**Dolichol-phosphate mannosyltransferase subunit 1 (Dpm1) in Mesocricetus auratus**

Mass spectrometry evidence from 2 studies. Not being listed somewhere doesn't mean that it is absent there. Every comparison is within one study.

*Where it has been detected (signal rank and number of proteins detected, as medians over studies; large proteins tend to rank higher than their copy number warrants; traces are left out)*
- inferior colliculus | no. 1900 of 5000 (1 study)
- BHK-21 cells | no. 3400 of 7000 (1 study)

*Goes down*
- 4 °C cold exposure vs 37 °C [hamster BHK-21 fibroblast cells]: 1.6× (n=4)